Protein CROWDED NUCLEI 4 (CRWN4) in Arabidopsis thaliana

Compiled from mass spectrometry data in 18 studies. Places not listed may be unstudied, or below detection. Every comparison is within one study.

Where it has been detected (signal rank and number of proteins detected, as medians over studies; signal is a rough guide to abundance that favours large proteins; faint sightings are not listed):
- leaf — rank 2300 of 4000 (2 studies, 2300 to 2400)
- seedling — rank 2900 of 5600 (4 studies, 2500 to 3400)
- seed — rank 3600 of 7800 (1 study)
- root — rank 3200 of 6100 (2 studies, 2700 to 3700)

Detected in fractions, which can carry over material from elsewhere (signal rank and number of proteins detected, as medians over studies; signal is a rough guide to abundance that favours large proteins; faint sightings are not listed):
- leaf nuclei, nuclear extract — rank 38 of 1600 (1 study)
- inflorescence, nuclei-enriched extract — rank 200 of 3200 (1 study)

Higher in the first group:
- pNHP1 line vs wild type, in leaves of 28-day-old Arabidopsis thaliana plants: quantified only in pNHP1 (n=3)
- imbibed (48 h) vs after-ripened seeds, monosomal fraction, in seeds of Arabidopsis thaliana accession Col-0: 4.4x (n=3)
- nitrogen starvation vs control with nitrogen, in Arabidopsis thaliana Col-0 plants: 2.7x (n=4)

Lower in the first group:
- gnat7 knockout vs wild type, in rosette leaves of 7-week-old Arabidopsis thaliana Col-0 plants grown in short days: 1.7x (n=4)
- Cvi-0 vs Col-0, imbibed seeds, monosomal fraction, in seeds of Arabidopsis thaliana accession Cvi-0 vs seeds of Arabidopsis thaliana accession Col-0: 4.3x (n=3)
- lon1-1 mutant vs wild type Col-0, in 8-day-old dark-grown seedlings of Arabidopsis thaliana: 1.8x (n=3)

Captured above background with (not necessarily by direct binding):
- CASP1-TurboID vs plasma membrane TurboID (SYP122), in streptavidin pull-downs from roots of Arabidopsis thaliana seedlings fed biotin: 32x (n=3)
- GBPL3-TurboID-3HA pull-down vs wild-type control pull-down, in streptavidin pull-downs from biotin-treated 7-day-old Arabidopsis thaliana seedlings: 12x (n=2)
- PNET1-TurboID pull-down vs wild type, in streptavidin pull-downs of biotinylated proteins from 4-day-old Arabidopsis thaliana seedlings: quantified only in PNET1-TurboID (n=2)
- VRN1-FLAG line #37 IP vs IP in wild type without the transgene, in anti-FLAG immunoprecipitates from crosslinked nuclei of Arabidopsis thaliana seedlings: 8.6x (n=2)